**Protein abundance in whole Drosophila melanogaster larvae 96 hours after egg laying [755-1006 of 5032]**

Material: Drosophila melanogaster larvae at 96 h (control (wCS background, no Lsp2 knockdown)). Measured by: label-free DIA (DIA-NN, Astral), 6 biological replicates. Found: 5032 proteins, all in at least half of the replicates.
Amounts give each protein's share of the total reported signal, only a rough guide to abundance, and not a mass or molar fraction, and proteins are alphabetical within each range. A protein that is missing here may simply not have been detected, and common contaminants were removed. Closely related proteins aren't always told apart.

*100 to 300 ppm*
- 128up (Guanylate binding protein 128up)
- 15010468 (Haloacid dehalogenase-like hydrolase domain-containing protein 2)
- abd-A (Homeobox protein abdominal-A)
- Acat1 (Acetyl-CoA acetyltransferase 1, isoform A)
- Adi1 (Acireductone dioxygenase)
- Agl (Glycogen debranching enzyme)
- Alg12 (Dol-P-Man:Man(7)GlcNAc(2)-PP-Dol alpha-1,6-mannosyltransferase)
- Alp4 (Alkaline phosphatase 4)
- alpha-Est4 (Alpha-Esterase-4)
- alpha-Est7 (Carboxylic ester hydrolase)
- alphaSnap (Alpha-soluble NSF attachment protein)
- alt (Aluminum tubes, isoform G)
- AOX1 (Aldehyde oxidase 1)
- AP-2mu (Adaptor protein complex 2, mu subunit, isoform A)
- Apoltp (Apolipoprotein lipid transfer particle)
- Arl8 (ADP-ribosylation factor-like protein 8)
- Arlr (Endoribonuclease Arlr)
- Arp2 (Actin-related protein 2)
- AsnRS-m (asparagine--tRNA ligase)
- AspRS (Aspartate--tRNA ligase, cytoplasmic)
- atilla (Atilla, isoform B)
- awd (Nucleoside diphosphate kinase)
- baf (Barrier-to-autointegration factor)
- BcDNA:LP01642 (GEO09033p1)
- BcDNA:RE63412 (E2 ubiquitin-conjugating enzyme)
- bcn92 (LYR motif-containing protein 4 homolog)
- bero (UPAR/Ly6 domain-containing protein bero)
- BEST:GH11240 (Bifunctional purine biosynthesis protein ATIC)
- BEST:GH25016 (RE42475p)
- Bet3 (Trafficking protein particle complex subunit)
- beta'COP (Coatomer subunit beta')
- bor (ATPase family AAA domain-containing protein 3A homolog)
- bsf (Bicoid stability factor)
- CCT2 (T-complex protein 1 subunit beta)
- CCT5 (T-complex protein 1 subunit epsilon)
- CCT7 (T-complex protein 1 subunit eta)
- CD98hc (alpha-glucosidase)
- CG11008 (Uncharacterized protein, isoform B)
- CG18512 (Uncharacterized protein, isoform E)
- CG3107 (Presequence protease, mitochondrial)
- CG4928 (UNC93-like protein)
- CG7860 (Probable isoaspartyl peptidase/L-asparaginase CG7860)
- CG8154 (Uncharacterized protein, isoform M)
- CG8891 (Inosine triphosphate pyrophosphatase)
- Cisd (CDGSH iron-sulfur domain protein)
- CK01296 (Translocon-associated protein subunit gamma)
- clu (Protein clueless)
- CNBP (CCHC-type zinc finger nucleic acid binding protein)
- Cnx99A (Calnexin 99A, isoform A)
- colt (Congested-like trachea protein)
- coro (Coronin)
- COX7A (Cytochrome c oxidase subunit 7A, mitochondrial)
- Cpr49Ag (Cuticular protein 49Ag)
- Cpr49Ah (Cuticular protein 49Ah)
- Cpr66D (Cuticular protein 66D)
- CSN7 (COP9 signalosome complex subunit 7)
- CtBP (C-terminal-binding protein)
- CtsF (Cathepsin F)
- CtsK1 (26-29kD-proteinase)
- Cyp12a5 (Probable cytochrome P450 12a5, mitochondrial)
- Cyp12d1-p (Probable cytochrome P450 12d1 proximal, mitochondrial)
- CysRS (Cysteine--tRNA ligase, cytoplasmic)
- Dhrs4 (Dehydrogenase/reductase 4)
- dHYPK (GEO07882p1)
- didum (Dilute class unconventional myosin, isoform A)
- dlg1 (Disks large 1 tumor suppressor protein)
- Dmel\CG10126 (GH08978p)
- Dmel\CG12065 (Uncharacterized protein, isoform A)
- Dmel\CG12171 (RE01652p)
- Dmel\CG15201 (GEO11412p1)
- Dmel\CG15211 (RE01453p)
- Dmel\CG15362 (Adenosine 5'-monophosphoramidase HINT3)
- Dmel\CG15533 (Sphingomyelin phosphodiesterase)
- Dmel\CG17544 (Acyl-coenzyme A oxidase)
- Dmel\CG18180 (Peptidase S1 domain-containing protein)
- Dmel\CG3223 (GH08043p)
- Dmel\CG3663 (Isochorismatase domain-containing protein 1)
- Dmel\CG3702 (LP05054p)
- Dmel\CG4734 (CG4734 protein)
- Dmel\CG5112 (LD38433p)
- Dmel\CG5126 (LD42035p)
- Dmel\CG5149 (MTOR-associated protein MEAK7)
- Dmel\CG6180 (GH25425p)
- Dmel\CG6567 (palmitoyl-protein hydrolase)
- Dmel\CG6839 (DNA/RNA non-specific endonuclease domain-containing protein)
- Dmel\CG7460 (Uncharacterized protein, isoform B)
- Dmel\CG7766 (Phosphorylase b kinase regulatory subunit)
- Dmel\CG8128 (FI03680p)
- Dmel\CG8187 (LD35843p)
- Dmel\CG8531 (LD27406p)
- Dmel\CG8778 (Enoyl-CoA hydratase, mitochondrial)
- Dmel\CG9498 (FI04444p)
- Dmel\CG9701 (Cytosolic beta-glucosidase)
- DmTOM1 (Uncharacterized protein, isoform C)
- DNaseII (Deoxyribonuclease II)
- dpy (Dumpy, isoform Q)
- eca (Transmembrane emp24 domain-containing protein eca)
- EG:140G11.5 (Thioredoxin domain-containing protein 17)
- EG:BACR7A4.13 (EG:BACR7A4.13 protein)
- eIF3j (Eukaryotic translation initiation factor 3 subunit J)
- eIF4G1 (Eukaryotic translation initiation factor 4G1, isoform B)
- eIF4H1 (Eukaryotic translation initiation factor 4H)
- EloB (Elongin B)
- Elp4 (Elongator complex protein 4)
- ERp44 (Endoplasmic reticulum protein 44, isoform A)
- Fas1 (Fasciclin 1, isoform D)
- fbl (Fumble, isoform B)
- Fbp (fructose-bisphosphatase)
- FBXL9 (Uncharacterized protein, isoform B)
- flw (Serine/threonine-protein phosphatase)
- Fum2 (fumarate hydratase)
- Fundc1 (RE45833p)
- G6pd (Glucose-6-phosphate 1-dehydrogenase)
- Galk (GH11113p)
- Galphao (G protein alpha o subunit)
- GatB (Glutamyl-tRNA(Gln) amidotransferase subunit B, mitochondrial)
- Gel (Gelsolin)
- Ggamma30A (Guanine nucleotide-binding protein subunit gamma-e)
- GlyRS (Glycine--tRNA ligase)
- Glys (Glycogen [starch] synthase)
- Gmap (Golgi microtubule-associated protein, isoform D)
- Got1 (aspartate transaminase)
- GS (glutamate synthase (NADH))
- Gss2 (Glutathione synthetase)
- GstD7 (Glutathione S-transferase D7)
- GstD9 (Glutathione S transferase D9, isoform A)
- GstE13 (Glutathione S transferase E13, isoform A)
- Gyg (glycogenin glucosyltransferase)
- Hel25E (ATP-dependent RNA helicase WM6)
- Hibadh (3-hydroxyisobutyrate dehydrogenase, mitochondrial)
- Hibch (3-hydroxyisobutyryl-CoA hydrolase, mitochondrial)
- HINT1 (Histidine triad nucleotide binding protein 1, isoform B)
- HIPP1 (Enoyl-CoA hydratase, mitochondrial)
- HisRS (histidine--tRNA ligase)
- Hmgcl (hydroxymethylglutaryl-CoA lyase)
- HmgZ (High mobility group protein Z)
- Hml (Hemolectin, isoform B)
- Hmt-1 (ATP-binding cassette sub-family B member 6)
- htk (Hat-trick, isoform D)
- HUWE1 (HECT-type E3 ubiquitin transferase)
- Idgf2 (Imaginal disc growth factor 2, isoform B)
- Ilk (Integrin linked kinase, isoform A)
- Inx2 (Innexin inx2)
- Jheh1 (Epoxide hydrolase)
- Jon25Bii (Jonah 25Bii, isoform A)
- Kap-alpha3 (Importin subunit alpha)
- Kdsr (3-dehydrosphinganine reductase)
- Klc (Kinesin light chain)
- l(1)G0289 (LD40707p)
- l(2)efl (Protein lethal(2)essential for life)
- l(2)gl (Lethal(2) giant larvae protein)
- L2HGDH (L-2-hydroxyglutarate dehydrogenase, mitochondrial)
- La (La protein homolog)
- LanA (Laminin subunit alpha)
- LanB1 (Laminin subunit beta-1)
- Letm1 (Mitochondrial proton/calcium exchanger protein)
- LeuRS (leucine--tRNA ligase)
- LSm3 (U6 snRNA-associated Sm-like protein LSm3)
- mbf1 (Multiprotein bridging factor 1, isoform E)
- mbl (Muscleblind, isoform H)
- mRpL20 (Large ribosomal subunit protein bL20m)
- mRpL39 (Large ribosomal subunit protein mL39)
- mRpS14 (28S ribosomal protein S14, mitochondrial)
- mRpS31 (Small ribosomal subunit protein mS31)
- mt:CoII (Cytochrome c oxidase subunit 2)
- Mthfs (5-formyltetrahydrofolate cyclo-ligase)
- Mtpbeta (acetyl-CoA C-acyltransferase)
- Naa15-16 (N(Alpha)-acetyltransferase 15/16, isoform A)
- ND-51 (NADH dehydrogenase [ubiquinone] flavoprotein 1, mitochondrial)
- ND-B16.6 (NADH dehydrogenase [ubiquinone] 1 alpha subcomplex subunit 13)
- ND-SGDH (NADH dehydrogenase [ubiquinone] 1 beta subcomplex subunit 5, mitochondrial)
- norpA (1-phosphatidylinositol 4,5-bisphosphate phosphodiesterase)
- Nrg (Neuroglian)
- NTPase (NTPase, isoform F)
- NUCB1 (Nucleobindin 1)
- Nup205 (Nuclear pore complex protein Nup205)
- Obp56d (General odorant-binding protein 56d)
- Obp99a (General odorant-binding protein 99a)
- ogre (Innexin inx1)
- Opa1 (Dynamin-like GTPase OPA1, mitochondrial)
- Ost48 (Dolichyl-diphosphooligosaccharide--protein glycosyltransferase 48 kDa subunit)
- p115 (General vesicular transport factor p115)
- p24-1 (P24-related-1, isoform A)
- P32 (CG6459 protein)
- Pak3 (non-specific serine/threonine protein kinase)
- Pep (Zinc finger protein on ecdysone puffs)
- pepCG10602 (Leukotriene A(4) hydrolase)
- Pex14 (Peroxisomal membrane protein PEX14)
- Pfdn2 (Probable prefoldin subunit 2)
- Pgm2a (Phosphoglucomutase 2a)
- Phgdh (GH03305p)
- PPP4R2r (Serine/threonine-protein phosphatase 4 regulatory subunit 2)
- Prosbeta7 (Proteasome subunit beta type-4)
- Prp19 (Pre-mRNA-processing factor 19)
- Prx6a (Peroxiredoxin 6005)
- Psa (Puromycin-sensitive aminopeptidase)
- QIL1 (MICOS complex subunit MIC13 homolog QIL1)
- Rab7 (Ras-related protein Rab7)
- ras (Inosine-5'-monophosphate dehydrogenase)
- Rbp9 (RNA-binding protein 9, isoform J)
- rhea (Rhea, isoform G)
- ringer (Tubulin polymerization-promoting protein homolog)
- rl (Mitogen-activated protein kinase ERK-A)
- Rpi (ribose-5-phosphate isomerase)
- RpL17 (Large ribosomal subunit protein uL22)
- RpL29 (Large ribosomal subunit protein eL29)
- RpL7-like (IP16805p)
- Rpn1 (26S proteasome non-ATPase regulatory subunit 2)
- RpS17 (Small ribosomal subunit protein eS17)
- Rpt4 (Regulatory particle triple-A ATPase 4)
- rump (FI21236p1)
- Sams (S-adenosylmethionine synthase)
- sau (Golgi phosphoprotein 3 homolog sauron)
- Sc2 (very-long-chain enoyl-CoA reductase)
- Scp2 (Calcium-binding protein)
- ScpX (Sterol carrier protein 2)
- Scsalpha1 (Succinate--CoA ligase [ADP/GDP-forming] subunit alpha, mitochondrial)
- Sdhaf3 (Succinate dehydrogenase assembly factor 3, mitochondrial)
- SdhB (Succinate dehydrogenase [ubiquinone] iron-sulfur subunit, mitochondrial)
- SdhC (RH44771p)
- serp (FI03450p)
- SF2 (LD40489p)
- Sfxn1-3 (Sideroflexin-1-3)
- sgll (pyridoxal 5'-phosphate synthase)
- Shmt (Serine hydroxymethyltransferase)
- Sms (RE15265p)
- Smyd4-3 (SET and MYND domain containing, class 4, member 3)
- SmydA-9 (SET and MYND domain containing, arthropod-specific, member 9, isoform A)
- Sod3 (Extracellular superoxide dismutase [Cu-Zn])
- Sodh1 (Sorbitol dehydrogenase)
- SpdS (Spermidine synthase, isoform A)
- Sph35 (Phenoloxidase-activating factor 2)
- Sply (Sphingosine-1-phosphate lyase)
- Spn88Ea (Serine protease inhibitor 88Ea)
- Srp14 (Signal recognition particle 14 kDa protein)
- Srp68 (Signal recognition particle subunit SRP68)
- stac (Protein unc-13 homolog 4B)
- Stam (Jak pathway signal transduction adaptor molecule)
- Syb (Synaptobrevin)
- syd (Sunday driver, isoform E)
- TpnC25D (GEO07854p1)
- TyrRS (Tyrosine--tRNA ligase)
- tzn (hydroxyacylglutathione hydrolase)
- Ubc10 (Ubiquitin-conjugating enzyme E2-18 kDa)
- Uch (Ubiquitin carboxyl-terminal hydrolase)
- Usp47 (Ubiquitin carboxyl-terminal hydrolase 47)
- Vha100-1 (V-type proton ATPase subunit a)
- vnc (N-terminal amino-acid N(alpha)-acetyltransferase NatA)
- Vps60 (Charged multivesicular body protein 5)
- wdb (Widerborst, isoform H)
- yps (LD37574p)
- zormin (Zormin, isoform J)